== Docking protein 3 (Dok3) in Mus musculus [Q9QZK7] ==

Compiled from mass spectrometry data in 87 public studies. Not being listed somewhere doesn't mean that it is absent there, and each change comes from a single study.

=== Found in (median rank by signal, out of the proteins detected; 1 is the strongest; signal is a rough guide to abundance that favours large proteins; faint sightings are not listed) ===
* blood myeloid cells | no. 29 of 6000 (1 study)
* bone marrow neutrophils | no. 390 of 3700 (4 studies, 260 to 430)
* mast cells | no. 530 of 6600 (1 study)
* lung neutrophils | no. 610 of 4000 (2 studies, 380 to 840)
* bone marrow pro/pre-B cells | no. 650 of 4200 (1 study)
* forearm bone | no. 840 of 6400 (1 study)
* pelvis | no. 870 of 6100 (1 study)
* femur | no. 880 of 6200 (1 study)
* bone marrow inflammatory monocytes | no. 1200 of 6700 (1 study)
* Hoxb8-derived neutrophils | no. 960 of 3900 (1 study)
* calvaria | no. 1100 of 4600 (1 study)
* B cells | no. 1200 of 6000 (3 studies, 1200 to 3800)
* spleen B cells | no. 1200 of 5900 (2 studies, 1100 to 1300)
* blood basophils | no. 1000 of 3700 (1 study)
* AML cells | no. 1300 of 5600 (1 study)
* peritoneal macrophages | no. 1400 of 6800 (1 study)
* osteoclasts | no. 1100 of 3400 (1 study)
* lineage-negative bone marrow cells | no. 1400 of 4000 (1 study)
* hematopoietic progenitor cells | no. 1800 of 6600 (1 study)
* pre-B cells | no. 1200 of 3000 (2 studies, 1200 to 1300)
* peritoneal mast cells | no. 1600 of 4700 (1 study)
* immortalized bone marrow-derived macrophages | no. 1500 of 4300 (4 studies, 970 to 3400)
* synovial fluid | no. 1100 of 2000 (1 study)
* peritoneal exudate cells | no. 1700 of 4700 (1 study)
* RAW264.7 cells | no. 1800 of 5300 (3 studies, 1200 to 1900)
* splenic red pulp macrophages | no. 2000 of 6400 (1 study)
* alveolar macrophages | no. 1600 of 4000 (1 study)
* bone marrow | no. 2100 of 6200 (3 studies, 1300 to 2200)
* bone marrow monocytes | no. 1700 of 4100 (1 study)
* bone marrow-derived macrophages | no. 2100 of 6200 (7 studies, 1700 to 2500)
* activated B cells | no. 2400 of 7800 (2 studies, 1400 to 3400)
* kidney abscess (Mus musculus with Staphylococcus aureus) | no. 1200 of 2100 (1 study)
* marginal zone B cells | no. 1900 of 4900 (1 study)
* splenic marginal zone B cells | no. 1900 of 4900 (1 study)
* bone marrow-derived macrophages (Mus musculus with Mycobacterium avium) | no. 1300 of 2100 (1 study)
* bone marrow-derived dendritic cells | no. 1700 of 3200 (1 study)
* preosteoclasts | no. 2400 of 5600 (1 study)
* Hoxb8 progenitor cells | no. 2300 of 4800 (1 study)
* spleen | no. 2900 of 7000 (10 studies, middle half 2400 to 3500)
* N9 microglia | no. 2800 of 6300 (1 study)
* spinal cord macrophages | no. 3400 of 8400 (1 study)
* liver-recruited macrophages | no. 2600 of 4600 (1 study)
* leukemia stem cells | no. 3100 of 6100 (2 studies, 840 to 5300)
* J774A.1 cells | no. 3000 of 5900 (1 study)
* cultured microglia | no. 3500 of 7000 (1 study)
* MutuDC cells | no. 3400 of 6400 (1 study)
* blood progenitor cells | no. 3900 of 8300 (1 study)
* BMA3.1A7 cells | no. 3200 of 5500 (1 study)
* BV-2 cells | no. 3600 of 6200 (3 studies, 2700 to 4300)
* subcutaneous white adipose tissue | no. 3800 of 6900 (2 studies, 2300 to 5300)
* microglia | no. 3800 of 6700 (6 studies, 2300 to 4700)
* immortalized macrophages | no. 3300 of 4900 (1 study)
* IMG microglial cells | no. 4500 of 7700 (2 studies, 3900 to 5100)
* brain | no. 4000 of 5900 (1 study)
* lung | no. 4200 of 6600 (1 study)
* gonadal white adipocytes | no. 4800 of 7600 (1 study)

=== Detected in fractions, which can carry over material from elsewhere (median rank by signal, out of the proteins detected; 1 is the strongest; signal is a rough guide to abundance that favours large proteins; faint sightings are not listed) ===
* bone marrow neutrophils, neutrophil extracellular traps | no. 410 of 4600 (1 study)
* bone marrow neutrophils, neutrophil extracellular traps (Mus musculus with SFTS virus) | no. 550 of 4200 (1 study)
* bone marrow, cytoplasm | no. 1000 of 7300 (1 study)

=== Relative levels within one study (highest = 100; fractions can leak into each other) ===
* spleen 100, lung 46
* bone marrow 100, spleen 43, lung 24

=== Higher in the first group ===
* Eif4a1 knockout vs wild type [splenic B cells from Cd23-cre mice activated for 24 h on CD40L-expressing feeder cells with IL-4]: 1.9× (n=3)
* TLR9 ligand added vs none, in wild-type B cells stimulated with anti-IgM and anti-CD40 [splenic CD23+ B cells from mice, purified and stimulated in vitro]: 1.3× (n=4)
* TLR9 ligand added vs none, in Rock1 knockout B cells stimulated with anti-IgM and anti-CD40 [splenic CD23+ B cells from mice, purified and stimulated in vitro]: 1.5× (n=4)
* quizartinib (24 h) vs untreated [mouse Ba/F3 cells expressing FLT3-ITD with the insertion in the juxtamembrane domain]: 1.8× (n=4)
* quizartinib (24 h) vs untreated [mouse Ba/F3 cells expressing FLT3-ITD with the insertion in the tyrosine kinase domain]: 2.1× (n=4)
* DSS colitis day 10 vs healthy [decellularized extracellular matrix of colon from mice]: 2.7× (n=5)
* medium from Atg7 knockout adipocytes vs medium from wild type adipocytes, both on high-fat diet [medium conditioned for 24 h by gonadal white adipose tissue adipocytes from high-fat-diet-fed mice]: 1.8× (n=4)
* day 4 neutrophils vs day 0 progenitors, control cells [neutrophils differentiated from mouse Hoxb8 cells for 4 days vs mouse Hoxb8 cell-derived progenitors, before differentiation]: 3.8× (n=3)
* Pam3CSK4 (100 ng/mL, 6 h) vs untreated [immortalized bone-marrow-derived macrophages from mice]: 7.9× (n=3)
* transfected Kdo2-lipid A (1 ng/mL, 24 h) vs untreated [immortalized bone-marrow-derived macrophages from mice]: 7.9× (n=3)
* Pam3CSK4 priming then transfected Kdo2-lipid A vs untreated [immortalized bone-marrow-derived macrophages from mice]: 8.1× (n=3)
* Pam3CSK4 priming then transfected lipid IVa vs untreated [immortalized bone-marrow-derived macrophages from mice]: 8.4× (n=3)
* liver-specific Uox knockout vs control [kidney of mice with hepatocyte-specific Uox deletion and control mice]: quantified only in Uox cko (n=6)
* CDAHFD vs regular chow [liver of mice]: quantified only in CDAHFD (n=6)
* monocytic MDSC vs TAM [purified monocytic myeloid-derived suppressor cells differentiated ex vivo from bone marrow of C57BL/6 mice vs ex vivo differentiated bone marrow-derived myeloid cells of C57BL/6 mice cultured in B16F0-MCSF conditioned medium]: 14× (n=3)
* cerulein-induced acute pancreatitis vs sham [pancreas of mice]: 2.4× (n=6)
* Pkp2 conditional knockout vs control [right ventricle of mice]: 1.5× (n=5)
* imiquimod with vehicle gel vs vehicle gel only [back skin of adult mice]: 3.7× (n=6)
* 4 weeks vs 1 week of age [spleen of C57BL/6J mice]: 2.4× (n=10)

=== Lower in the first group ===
* LPS + IL-4 stimulation vs naive [primary B cells from mouse lymph nodes, activated in culture]: 9.3× (n=3)
* activated vs naive [primary B cells from mouse lymph nodes]: 7.7× (n=3)
* LPS and IL-4 (24 h) vs naive [CD19+ B cells sorted from lymph nodes of adult C57BL/6 mice]: 5.2× (n=3)
* anti-CD40 (40 h) vs naive [B cells purified from lymph nodes of adult C57BL/6 mice]: 1.6× (n=3)
* anti-CD40 + IL-4 (40 h) vs naive [B cells purified from lymph nodes of adult C57BL/6 mice]: 15× (n=3)
* anti-IgM (40 h) vs naive [B cells purified from lymph nodes of adult C57BL/6 mice]: 6.9× (n=3)
* anti-IgM + anti-CD40 (40 h) vs naive [B cells purified from lymph nodes of adult C57BL/6 mice]: 15× (n=3); this study has 2 more such comparisons
* GATA-2 -77 enhancer mutant vs wild type [FACS-sorted blood progenitor cells from mice]: 2× (n=3)
* leukemia with heterozygous mutant IL7R vs control pro/pre-B cells [sorted CD45-intermediate B220-intermediate IgM-negative pro- and pre-B cell precursors from bone marrow of mice]: 2.9× (n=3)
* leukemia with homozygous mutant IL7R vs control pro/pre-B cells [sorted CD45-intermediate B220-intermediate IgM-negative pro- and pre-B cell precursors from bone marrow of mice]: 13× (n=3)
* LPS (6 h) vs untreated, in MARCKS knockout cells [immortalized mouse macrophages with CRISPR MARCKS knockout]: 2.5× (n=3)
* LPS (24 h) vs untreated, in MARCKS knockout cells [immortalized mouse macrophages with CRISPR MARCKS knockout]: 4.7× (n=3)
* AML1-ETO-driven vs MLL-AF9-driven leukemia [leukemia stem cell-enriched GFP+Kit+ bone marrow cells from mice transplanted with LSK cells transduced with an oncogene]: 3.6× (n=4)
* APP NL-G-F knock-in vs wild type, 6 months old [CD11b-positive microglia isolated from cerebrum of mice]: 1.6× (n=3)
* APP NL-G-F knock-in vs wild type, 12 months old [CD11b-positive microglia isolated from cerebrum of mice]: 3.1× (n=3)
* zileuton vs vehicle gel, both with imiquimod [back skin of adult mice]: 1.6× (n=6)
* cligosiban vs vehicle gel, both with imiquimod [back skin of adult mice]: 1.7× (n=6)

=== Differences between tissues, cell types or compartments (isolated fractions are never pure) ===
* abscess vs cortex, 4 days post infection [Mus musculus]: quantified only in Abscess 4 dpi (n=3)
* thymus vs spleen [Mus musculus]: quantified only in spleen (n=3)

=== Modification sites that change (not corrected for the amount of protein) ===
* S274 phosphorylation (Q9QZK7): quizartinib (24 h) vs untreated [mouse Ba/F3 cells expressing FLT3-ITD with the insertion in the juxtamembrane domain]: 2.2× higher (n=4)
* S308 phosphorylation (Q9QZK7): JAK2 V617F vs wild-type JAK2, both untreated [mouse Ba/F3 pro-B cells expressing JAK2]: 2× higher (n=4)
* S314 phosphorylation (Q9QZK7): JAK2 V617F vs wild-type JAK2, both untreated [mouse Ba/F3 pro-B cells expressing JAK2]: 2.1× higher (n=4)